Arabidopsis thaliana At5g49900 (Non-lysosomal glucosylceramidase)

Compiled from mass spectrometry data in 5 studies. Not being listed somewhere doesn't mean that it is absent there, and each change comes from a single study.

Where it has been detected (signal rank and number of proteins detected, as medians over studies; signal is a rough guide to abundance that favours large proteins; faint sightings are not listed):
* root	rank 2600 of 6600 (3 studies, 980 to 2800)

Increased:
* Arabidopsis thaliana plants | nitrogen starvation vs control with nitrogen, in atg5 knockout | 1.5x (n=4)
* Arabidopsis thaliana plants | nitrogen starvation vs control with nitrogen, in atg8 nine-gene mutant | 2x (n=4)

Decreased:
* Arabidopsis thaliana Col-0 plants | carbon starvation vs control with carbon | 1.7x (n=4)

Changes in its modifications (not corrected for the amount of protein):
* K14 ubiquitination (K-ε-GG) (AT5G49900): 10-day-old Arabidopsis thaliana seedlings | dexamethasone (10 µM, 6 h, VND7 induction) vs mock, in VND7-VP16-GR line | quantified only in VND7 DEX (n=4)
* K898 ubiquitination (K-ε-GG) (AT5G49900): 10-day-old Arabidopsis thaliana seedlings | dexamethasone (10 µM, 6 h, VND7 induction) vs mock, in VND7-VP16-GR line | 7.4x higher (n=4)